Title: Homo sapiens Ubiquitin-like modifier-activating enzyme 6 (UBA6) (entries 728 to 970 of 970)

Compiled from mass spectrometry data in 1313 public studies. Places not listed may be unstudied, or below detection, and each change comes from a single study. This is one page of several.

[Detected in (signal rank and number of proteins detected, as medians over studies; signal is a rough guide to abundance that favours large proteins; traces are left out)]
thoracic aorta | no. 2600 of 6800 (1 study)
NUGC cells | no. 1500 of 2200 (1 study)
thrombus | no. 1500 of 2300 (1 study)
left ventricle | no. 2300 of 5000 (5 studies, 1400 to 2800)
LGG275 astrocytoma cells | no. 2300 of 5300 (1 study)
RH36 cells | no. 2100 of 4300 (1 study)
tumor-associated macrophages | no. 2200 of 4700 (2 studies, 1400 to 3000)
SK-HEP-1 cells | no. 1900 of 3600 (1 study)
SF188 cells | no. 1700 of 2800 (1 study)
PANC-1 and stellate cell co-culture | no. 1500 of 2200 (1 study)
hepatocytes | no. 2100 of 4100 (7 studies, 1300 to 3500)
C3A cells | no. 1900 of 3400 (1 study)
anus | no. 1700 of 2600 (1 study)
adipose-derived stem cells | no. 1800 of 3100 (1 study)
HEL cells | no. 2500 of 5500 (1 study)
451Lu cells | no. 2100 of 4000 (1 study)
HK-2 cells | no. 2300 of 4600 (2 studies, 2000 to 2500)
medulla oblongata | no. 1800 of 2900 (1 study)
LS174T cells | no. 2300 of 4700 (2 studies, 1800 to 2800)
amniotic fluid cells | no. 1800 of 2700 (1 study)
interventricular septum | no. 2500 of 5400 (1 study)
entorhinal cortex | no. 2400 of 4800 (1 study)
SK-N-BE(2)-C cells | no. 2400 of 4700 (1 study)
esophageal epithelium | no. 1700 of 2500 (1 study)
ovary | no. 2100 of 3600 (2 studies, 1500 to 2600)
OV231 cells | no. 3000 of 7200 (1 study)
occipital cortex | no. 2200 of 3800 (1 study)
teratoma | no. 2100 of 3400 (1 study)
perirhinal cortex | no. 2500 of 4900 (1 study)
placental villi | no. 2000 of 3200 (1 study)
myocardium | no. 2800 of 6000 (1 study)
meninges | no. 2000 of 3100 (1 study)
kidney organoids | no. 2200 of 3800 (2 studies, 2100 to 2300)
motor cortex | no. 2000 of 3000 (1 study)
HEK293A cells | no. 2400 of 4400 (1 study)
melanoma tumor | no. 1900 of 2700 (1 study)
brown adipocytes | no. 2000 of 3100 (1 study)
diffuse intrinsic pontine glioma cells | no. 2100 of 3300 (1 study)
hepatocyte spheroids | no. 2100 of 3200 (3 studies, 1700 to 2100)
CA1 region of hippocampus | no. 2700 of 5300 (1 study)
MNT-1 cells | no. 2900 of 5800 (2 studies, 2000 to 3700)
aortic smooth muscle cells | no. 2700 of 5300 (1 study)
subcutaneous adipose tissue | no. 2400 of 3900 (3 studies, 1400 to 2600)
IMR-32 cells | no. 2100 of 3200 (1 study)
placental villi (Homo sapiens with Zika virus) | no. 2200 of 3200 (1 study)
colon goblet cells | no. 3200 of 6800 (1 study)
temporal lobe | no. 2400 of 3800 (1 study)
blood | no. 2300 of 3400 (1 study)
bile duct | no. 2700 of 4600 (1 study)
rectal cancer | no. 2600 of 4000 (1 study)
endometrium | no. 2600 of 4000 (1 study)
N/TERT-1 keratinocytes | no. 3500 of 6900 (1 study)
heart | no. 2800 of 4300 (2 studies, 2500 to 3100)
induced hepatocytes | no. 3400 of 5900 (1 study)
transplanted colon organoids | no. 3100 of 4700 (1 study)

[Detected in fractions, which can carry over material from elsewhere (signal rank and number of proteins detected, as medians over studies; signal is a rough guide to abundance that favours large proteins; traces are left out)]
PANC-1 cells, extracellular vesicles | no. 15 of 2500 (1 study)
fibroblasts, cytosol | no. 90 of 6100 (1 study)
fibroblasts, cytosol (Homo sapiens with Murine respirovirus) | no. 100 of 5900 (1 study)
MDA-MB-231 cells, sheddome supernatant | no. 160 of 2100 (1 study)
iPSC-derived cortical neurons, insoluble fraction | no. 230 of 3200 (1 study)
K562 cells, NP-40-soluble fraction | no. 400 of 5400 (1 study)
fetal cortex cerebroids, insoluble extracellular matrix fraction | no. 290 of 2500 (1 study)
HEK293 cells, polysome fractions 9-10 | no. 340 of 2900 (1 study)
Huh7 cells, cytoplasm | no. 520 of 5700 (1 study)
spinal cord, synaptoneurosomes | no. 550 of 5500 (1 study)
metastatic melanoma tissue, extracellular vesicles | no. 610 of 6000 (1 study)
plasma cells, cell surface | no. 500 of 3500 (1 study)
Expi293F cells, extracellular vesicles | no. 470 of 2900 (1 study)
brain white matter, myelin | no. 610 of 4600 (1 study)
MDA-MB-231 cells, culture medium | no. 500 of 3000 (1 study)
HCT116 cells, cytoplasm | no. 500 of 3000 (2 studies, 200 to 800)
HBEC34-KT cells, culture medium | no. 660 of 5000 (1 study)
angular gyrus, Sarkosyl-soluble fraction | no. 590 of 4000 (1 study)
MCF-7 cells, extracellular vesicles | no. 440 of 2000 (1 study)
HEK293 cells, cytosol | no. 610 of 3500 (1 study)
primary NK cells, extracellular vesicles | no. 430 of 1700 (1 study)
PC-3 cells, extracellular vesicles | no. 640 of 3600 (1 study)
breast adipose tissue, extracellular vesicles | no. 530 of 2300 (1 study)
bronchial epithelial cells, mucus | no. 700 of 4000 (1 study)
16HBE14o- cells, microvesicles | no. 690 of 3800 (1 study)
nasal epithelial cells, mucus | no. 700 of 4000 (1 study)
bronchoalveolar lavage fluid, depleted of abundant proteins | no. 500 of 1700 (1 study)
fetal cortex cerebroids, cellular CHAPS-soluble fraction | no. 640 of 2700 (1 study)
cerebral cortex, synaptoneurosomes | no. 930 of 5400 (1 study)
HNSCC cell lines, culture medium | no. 700 of 3000 (1 study)
LS1034 cells, culture medium | no. 1000 of 5700 (1 study)
HEK293F cells, cytoplasm | no. 1000 of 5700 (1 study)
HEK293 cells, soluble fraction | no. 900 of 4300 (1 study)
MDA-MB-231 cells, cytosol | no. 900 of 4200 (1 study)
MDS-L cells, nucleus | no. 690 of 2400 (1 study)
LAPC-4 cells, extracellular vesicles | no. 1100 of 5600 (1 study)
angular gyrus, sarkosyl-insoluble fraction | no. 1200 of 7500 (1 study)
pancreatic cancer cell lines, cell surface | no. 860 of 3600 (1 study)
fibroblasts, organelles (Homo sapiens with Murine respirovirus) | no. 1200 of 6700 (1 study)
Jurkat cells, extracellular vesicles | no. 1100 of 4600 (1 study)
NCI-H358 cells in decellularized lung scaffold, extracellular matrix extract (Homo sapiens with Rattus norvegicus) | no. 860 of 3000 (1 study)
16HBE14o- cells, microvesicles (Homo sapiens with Mycobacteroides abscessus) | no. 1100 of 4500 (1 study)
LNCaP cells, extracellular vesicles | no. 1000 of 3800 (1 study)
fibroblasts, organelles | no. 1300 of 6700 (1 study)
engineered vascular tissue, soluble extract | no. 1500 of 8100 (1 study)
colorectal cancer cell lines, culture medium | no. 1000 of 4100 (1 study)
engineered vascular tissue, ECM-enriched extract (guanidine) | no. 1500 of 7800 (1 study)
HEK293T cells, microsomes | no. 1400 of 6400 (1 study)
cancer-associated fibroblasts, culture medium | no. 1100 of 4100 (1 study)
IMR-90 cells, soluble fraction | no. 1600 of 7100 (1 study)
lung cancer cell lines, culture medium | no. 1200 of 4100 (1 study)
naive pluripotent stem cells, chromatin | no. 1700 of 5600 (1 study)

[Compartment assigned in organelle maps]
cytosol | U2OS cells, Flp-In 293 cells, HEK293 cells, iNeurons, iPSC-CMs, CFBE41o- cells, A549 cells

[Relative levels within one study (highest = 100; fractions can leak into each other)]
kidney cancer cell lines 100, haematopoietic and lymphoid cancer cell lines 81, pleura cancer cell lines 75, stomach cancer cell lines 66, down to biliary tract cancer cell lines 33
HCC1419 cells 100, HCC38 cells 88, SUM149PT cells 87, BT-20 cells 86, down to MCF7 cells 56
Kupffer cells 100, hepatic stellate cells 54, liver sinusoidal endothelial cells 46, hepatocytes 6
foreskin fibroblasts 100, embryoid bodies 69, embryonic stem cells 58
A-498 cells 100, Caki-1 cells 30, ECRF24 cells 28, ACHN cells 23, down to Caki-2 cells 12
Kasumi-1 cells 100, SET-2 cells 92, HL-60 cells 92, EOL-1 cells 89, down to RS4;11 cells 34
TT cells 100, COR-L24 cells 83, SU.86.86 cells 66, KYSE-270 cells 42
HFE cells 100, MKN cells 54, NUGC cells 41
CAL-33 cells 100, SK-N-AS cells 89, Jurkat cells 55, HEK293T cells 48
Hep3B cells 100, PLC/PRF/5 cells 81, PH5CH hepatocytes 67, SNU-387 cells 56, down to HuH-6 cells 27
NCI-H1975 cells 100, BLM cells 71, K562 cells 71, SK-MEL-2 cells 43, down to MCF7 cells 29
SW1990 cells 100, Panc 10.05 cells 78, HPAC cells 74, AsPC-1 cells 73, down to MIA PaCa-2 cells 43
Hep3B cells 100, PLC/PRF/5 cells 81, PH5CH cells 67, PH5CH-LTm cells 61, down to Huh-6 cells 27
NCI-H1975 cells culture medium 100, NCI-H23 cells culture medium 61, NCI-H1437 cells culture medium 31
CaOV3 cells 100, SK-OV-3 cells 85, KURAMOCHI cells 78, JHOC-5 cells 76, down to ES-2 cells 45
fractions of neural stem cells: cytosol 100, whole 86, nucleus 21
K562 cells 100, NOMO-1 cells 75, MOLM-16 cells 49
MDA-MB-231 cells 100, MCF10A cells 54, BT-549 cells 49
fractions of HEK293T cells: whole 100, microsomes 86, REEP5-positive ER membrane vesicles 54
fractions of MDA-MB-231 cells: small extracellular vesicles 100, blebbisomes 53, motile vesicles 53, large extracellular vesicles 31

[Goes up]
large extracellular vesicles isolated from blood plasma of healthy adults; 7 days storage vs immediate processing, citrate tube: 4.1x (n=3)
concentrated conditioned medium of human bone marrow-derived multipotent stromal cells cultured in serum-free medium; CHIR99021 plus IFN-gamma vs untreated: 1.6x (n=4)
surgically resected breast tissue from patients with triple-negative breast cancer; triple-negative breast tumor vs matched adjacent non-tumor tissue: 1.7x (n=9)
human Calu-3 cells; SARS-CoV-2 infection (24 h) vs mock: 1.6x (n=3)
human cerebral organoids derived from stem cells; day 120 vs day 0 of differentiation: 1.3x (n=4)
colorectal adenocarcinoma tissue of colorectal cancer patients vs colonic mucosa of colorectal cancer patients; colorectal adenocarcinoma vs matched benign colonic mucosa: 1.5x (n=15)
cortical neurons differentiated from human induced pluripotent stem cells vs neural progenitor cells differentiated from human induced pluripotent stem cells; neurons vs neural progenitor cells: 1.7x (n=6)
10-week cortical organoids differentiated from human induced pluripotent stem cells vs human induced pluripotent stem cells (UCLiOO017-A-1 line); cortical organoids (IDMA medium) vs undifferentiated iPSCs: 1.9x (n=3)
10-week cortical organoids differentiated from human induced pluripotent stem cells vs human induced pluripotent stem cells (UCLiOO017-A-1 line); cortical organoids (BrainPhys medium) vs undifferentiated iPSCs: 2.2x (n=3)
conditioned medium of human DiFi colorectal cancer cells; 3D bioreactor vs 2D plate culture, exomeres: 3.8x (n=3)
human HAP1 cells; USP18 knockout vs wild type, both treated with IFN: 1.6x (n=3)
human HEK293T cells; MG132 vs DMSO in cysteine-free medium: 1.9x (n=4)
human induced pluripotent stem cells undergoing hepatogenic differentiation; day 12 of hepatogenic differentiation vs day 0 undifferentiated: 1.9x (n=4)
human induced pluripotent stem cells undergoing hepatogenic differentiation; day 12 of HC3X differentiation vs day 0 undifferentiated: 1.6x (n=4)
hepatic progenitor cells (day 9 of differentiation) derived from human embryonic stem cells; HNF4A DNA-binding domain deletion vs wild type, at day 9: 1.9x (n=4)
immature hepatocytes (day 16 of differentiation) derived from human embryonic stem cells; HNF4A DNA-binding domain deletion vs wild type, at day 16: 1.6x (n=4)
human iPSC-derived cells carrying doxycycline-inducible NGN2, cultured feeder-free; day 7 of neuronal induction vs undifferentiated iPSCs: 2x (n=3)
human iPSC-derived cells carrying doxycycline-inducible NGN2, cultured feeder-free; day 14 of neuronal induction vs undifferentiated iPSCs: 2.2x (n=3)
small extracellular vesicles from the supernatant of human iPSC-derived astrocytes; TNFα and IL-1β stimulation (14 days) vs unstimulated: 1.6x (n=5)
human iPSC-derived cardiomyocytes; day 60 vs day 5 of maturation, wild type: 2.7x (n=3)
human KOLF2.1J iPSCs differentiated into neurons in culture; day 21 of neuronal differentiation vs undifferentiated iPSCs: 1.6x (n=5)
human KOLF2.1J iPSCs differentiated into neurons in culture; day 28 of neuronal differentiation vs undifferentiated iPSCs: 1.5x (n=5)
human K029A melanoma cells; chronic BRAF-inhibitor resistant vs parental, both DMSO-treated: 1.3x (n=3)
lysosomes isolated by Lyso-IP from human K562 CRISPRi cells (total lysosomal extract); ATP6V1E1 knockdown vs non-targeting control: 1.5x (n=3)
human K562 chronic myeloid leukemia cells and their imatinib-resistant derivative ImR; imatinib-resistant ImR vs parental K562, both drug-free: 1.4x (n=4)
kidney organoids differentiated from human induced pluripotent stem cells; day 34 vs day 22 of differentiation: 1.5x (n=3)
human LUHMES cells differentiated towards neurons in culture; day 15 of differentiation vs day 0, wild type: 1.6x (n=3)
surgically resected lung tissue from lung adenocarcinoma patients; lung adenocarcinoma vs matched adjacent normal lung: 5.2x (n=22)
human MCF10A cells; TGF-β1 (10 days) vs untreated: 1.5x (n=2)
human MDA-MB-231 breast cancer cells vs human MCF-10A breast epithelial cells; MDA-MB-231 triple-negative breast cancer cells vs non-tumorigenic MCF-10A cells: 1.9x (n=9)
surface proteins of human monocyte-derived macrophages differentiated in culture from CD14+ blood monocytes; interferon gamma (M1 polarisation) vs M-CSF-only control: 2x (n=2)
human pancreatic ductal adenocarcinoma cells; JWJ-01-306 (5 days) vs DMSO: 1.5x (n=3)
pancreatic cells differentiated in vitro from human embryonic stem cell line HUES8; day 59 duct-like organoids vs day 13 pancreatic progenitors: 1.4x (n=3)
human PaTu-8902 pancreatic cancer cells; 5 uM brequinar (7 days) vs DMSO: 1.6x (n=3)
human PC3 prostate cancer cells vs human RWPE-1 benign prostate epithelial cells; PC3 prostate cancer cells vs benign RWPE-1 cells, both in MEM: 3.1x (n=3)
human ReNcell neural stem cells differentiated into neurons; day 8 vs day 0 of neuronal induction, 3D culture: 1.3x (n=2)
human ReNcell neural stem cells differentiated into neurons; day 18 vs day 0 of neuronal induction, 3D culture: 1.4x (n=2)
full-thickness skin biopsies from leg wounds of healthy older adults; 2 days after wounding vs 1 day after wounding: 1.4x (n=14)
sonicate fluid from arthroplasty components removed at revision surgery from people; periprosthetic joint infection vs non-infectious arthroplasty failure: 3.3x (n=24)
human SW620 colorectal adenocarcinoma cells vs human SW480 colorectal adenocarcinoma cells; SW620 vs SW480 cells: 1.5x (n=3)
culture supernatant of human THP-1 cells; TNF plus cycloheximide (4 h) vs before treatment: 1.9x (n=4)

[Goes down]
human ASC/TERT1 adipose-derived mesenchymal stem cells carrying an empty vector; osteogenic induction for 14 days vs growth medium (day 0), mock control cells: 1.6x (n=3)
human ASC/TERT1 adipose-derived mesenchymal stem cells carrying a control shRNA vector; osteogenic induction for 14 days vs growth medium (day 0), control shRNA cells: 1.8x (n=3)
primary human brain astrocytes cultured from healthy cortical tissue; HIV-1 and SARS-CoV-2 co-infection vs mock: 1.3x (n=3)
primary B cells isolated from human peripheral blood and cultured; EBV infection (4 days) vs uninfected: 1.4x (n=3)
primary B cells isolated from human peripheral blood and cultured; EBV infection (28 days) vs uninfected: 1.3x (n=3)
sorted CD14++CD16- classical blood monocytes of adults; ARDS vs healthy control: 6.4x (n=4)
brain tissue from human donors; c9+FTLD-TDP vs healthy control: 1.8x (n=10)
primary chronic lymphocytic leukemia B cells from peripheral blood of patients, cultured ex vivo; 96 h after BCR stimulation vs before stimulation: 1.5x (n=6)
esophageal epithelial biopsies from adults; eosinophilic esophagitis vs healthy control: 1.7x (n=10)
frontal cortex tissue homogenates from human donors; cerebral amyloid angiopathy vs non-demented controls (Braak 0-3): 1.8x (n=5)
human HEK293 cells; MRPS27 knockout vs wild type: 1.9x (n=4)
human HFFF-TERT fibroblasts; MG132 (from 2 h after infection) vs no MG132, in vaccinia virus infection at 12 h: 1.4x (n=3)
human HL-60 acute myeloid leukemia cells; venetoclax-azacitidine resistant subline vs parental: 1.5x (n=4)
human Ff-I01 iPSCs differentiated into hepatocyte-like cells in 2D culture; day 7 of differentiation vs day 0 iPSCs: 1.7x (n=3)
human Ff-I01 iPSCs differentiated into hepatocyte-like cells in 2D culture; day 9 of differentiation vs day 0 iPSCs: 1.7x (n=3)
human Ff-I01 iPSCs differentiated into hepatocyte-like cells in 2D culture; day 11 of differentiation vs day 0 iPSCs: 2x (n=3)
human Ff-I01 iPSCs differentiated into hepatocyte-like cells in 2D culture; day 13 of differentiation vs day 0 iPSCs: 2x (n=3); this study has 2 more such comparisons
left ventricular myocardial tissue of human adults; aortic valve stenosis vs mitral valve regurgitation: 1.5x (n=17)
patient-derived SU-DIPGXIII diffuse midline glioma cells; FB23-2 (8 µM, 24 h) vs DMSO: 1.9x (n=3)
human SW620 colorectal cancer cells; oxaliplatin vs untreated, both with OGT knockdown: 13x (n=3)
in vitro stimulated primary human T cells; chronic vs acute stimulation at day 8: 2.4x (n=3)

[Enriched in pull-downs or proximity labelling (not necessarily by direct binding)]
streptavidin pull-downs of biotinylated proteins from human cells with doxycycline-inducible TurboID fusions; RAF1-TurboID vs GFP-TurboID, both amino acid starved for 30 min: 2.2x (n=3)
streptavidin pull-downs of biotinylated proteins from human cells with doxycycline-inducible TurboID fusions; RAF1 K375M-TurboID vs GFP-TurboID, both in full medium: 2.6x (n=3)
streptavidin pull-downs of biotinylated proteins from human cells with doxycycline-inducible TurboID fusions; RAF1 K375M-TurboID vs GFP-TurboID, both amino acid starved for 30 min: 2.9x (n=3)
streptavidin pull-downs of biotinylated proteins from human cells with doxycycline-inducible TurboID fusions; RAF1 catalytic domain-TurboID vs GFP-TurboID, both in full medium: 3.2x (n=3); this study has 2 more such comparisons
streptavidin pull-downs of BioID-labelled proteins from human Flp-In T-REx 293 cells; PIH1D1 BioID vs EGFP BioID, with FBS: quantified only in PIH1D1 FBS (n=3)
immunoprecipitates from DSP-crosslinked human HCT116 cells; anti-Protrudin immunoprecipitation vs no-antibody control: 2.9x (n=3)
Strep-Tactin pull-downs from human HEK293T cell lysate; ubiquitin pull-down vs empty beads: 4400x (n=3)
Strep-Tactin pull-downs from human HEK293T whole cell extract; Strep-tagged ubiquitin pull-down vs empty beads: 92x (n=3)
streptavidin pull-downs from paraformaldehyde-fixed human HEK293T cells expressing lamin A, labelled in trans with scFv-APEX2; SunTag-lamin A vs untagged lamin A: 2.2x (n=3)
anti-FLAG pull-downs from human HEK293T cells; NUDT5-3xFlag pull-down vs untagged control pull-down: 3.3x (n=3, technical repeats)
affinity enrichments from human SH-SY5Y cell extracts; ubiquitin bait vs empty beads: 9400x (n=3)
affinity enrichments from human SH-SY5Y cell extracts; pS65-ubiquitin bait vs empty beads: 3400x (n=3)
affinity enrichments from human SH-SY5Y cell extracts; non-hydrolyzable pS65-ubiquitin bait vs empty beads: 4600x (n=3)
streptavidin pull-downs from human SH-SY5Y cells stably expressing myc-APEX2-CCNF; APEX2-CCNF biotinylation with biotin-phenol vs without biotin-phenol: 16x (n=3)
Ni-NTA pull-downs of RNF4-TULIP2 constructs from human U2OS cells; RNF4-TULIP2 pull-down vs RNF4-TULIP2-ΔGG pull-down: 460x (n=2)

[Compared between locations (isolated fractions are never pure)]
extracellular vesicles isolated by density gradient from postmortem brain tissue of individuals with Alzheimer's disease; density fraction 4 (endo-lysosomal-enriched EVs) vs fraction 1 (plasma membrane-enriched EVs): 1.7x higher (n=8)
Homo sapiens CD4+ T cells; nucleus vs cytosol, resting cells: 3.9x lower (n=3)
Homo sapiens CD4+ T cells; membrane/organelle fraction vs cytosol, resting cells: 3.2x lower (n=3)
cortical brain tissue of healthy adult humans; isolated cerebral vessels vs bulk cortical tissue: 5.4x lower (n=4)
Homo sapiens cultured cells; nucleus vs cytoplasm in mock-infected cells: 13x lower (n=4)
conditioned medium of human DiFi colorectal cancer cells; exomeres vs extracellular vesicle pellet, 2D culture: 3.5x lower (n=3)
conditioned medium of human DiFi colorectal cancer cells; supermeres vs extracellular vesicle pellet, 2D culture: quantified only in EV pellet 2D (n=3)
Homo sapiens; fibroblasts vs embryonic stem cells: 1.6x lower (n=3)
Homo sapiens; fibroblasts vs iPSCs: 1.4x higher (n=3)
Homo sapiens; foreskin fibroblasts vs H9 embryonic stem cells: 1.7x higher (n=3)
Homo sapiens; foreskin fibroblasts vs HS980 embryonic stem cells: 1.5x higher (n=3)
Homo sapiens foreskin fibroblasts; nuclear vs cytoplasmic fraction, mock-infected: 1.5x lower (n=3)
Homo sapiens HEK293F cells; nuclear fraction vs cytoplasmic fraction: 6.4x lower (n=4)
Homo sapiens; hepatic stellate cells vs hepatocytes: 7.2x higher (n=3)
Homo sapiens; HT-29 cells vs iPSCs: 1.5x higher (n=3)
Homo sapiens; HUVECs vs iPSCs: 2.3x higher (n=3)
Homo sapiens iPSC-derived cortical neurons; neurites vs somata, wild-type ZNF804A: 1.9x higher (n=5)
Homo sapiens; KURAMOCHI vs OVSAHO cells: 1.6x higher (n=6)
Homo sapiens; liver sinusoidal endothelial cells vs hepatocytes: 6.7x higher (n=3)
extracellular vesicles from human MDA-MB-231 breast cancer cells; MoVes vs small EVs: 1.8x lower (n=3)
Homo sapiens; monocytes vs CD8+ T cells: 1.9x lower (n=4)
human neural stem cells; nucleus vs whole cell input: 3.3x lower (n=4)
human neural stem cells; nucleus vs cytosol: 4.2x lower (n=4)
Homo sapiens; PC3 vs 22RV1 cells, both vehicle controls in full medium: 4.7x higher (n=2)
Homo sapiens; RKO cells vs iPSCs: 1.6x higher (n=3)
human SW620 colorectal cancer cells; large extracellular vesicles vs cell lysate: 1.6x higher (n=3)
human SW620 colorectal cancer cells; small membrane-bound remnants vs cell lysate: 1.5x higher (n=3)
Homo sapiens trophectoderm stem cells; extruded nanovesicles vs whole cell lysate: 2x lower (n=5)

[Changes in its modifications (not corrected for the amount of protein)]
K521 ubiquitination (GlyGly-Lys) (A0AVT1): human A549-ACE2 cells; SARS-CoV-2 infection (24 h) vs mock: 1.6x higher (n=4)
S16 phosphorylation (A0AVT1): human HaCaT cells; 10% serum (10 min) vs untreated: 2.7x higher (n=4)
S36 phosphorylation (A0AVT1): washed blood platelets from healthy adult volunteers; CRP-XL (10 µg/ml, 5 min) vs resting: 3.4x higher (n=5)
S36 phosphorylation (A0AVT1): human HaCaT cells; 10% serum (10 min) vs untreated: 6.4x higher (n=4)
S36 phosphorylation (A0AVT1): human retinal pigment epithelial cells; okadaic acid vs untreated: 1.7x higher (n=3)
S36 phosphorylation (A0AVT1): human skin-derived mast cells cultured from skin; SCF (8 min) vs untreated: 3.6x higher (n=3)
S36 phosphorylation (A0AVT1): human skin-derived mast cells cultured from skin; SCF (30 min) vs untreated: 3.2x higher (n=3)
S36 phosphorylation (A0AVT1): human skin-derived mast cells cultured from foreskin tissue; SCF (8 min) vs untreated: 3.6x higher (n=3)
S36 phosphorylation (A0AVT1): human skin-derived mast cells cultured from foreskin tissue; SCF (30 min) vs untreated: 3.2x higher (n=3)
T34 phosphorylation (A0AVT1): washed blood platelets from healthy adult volunteers; CRP-XL (10 µg/ml, 5 min) vs resting: 2x higher (n=5)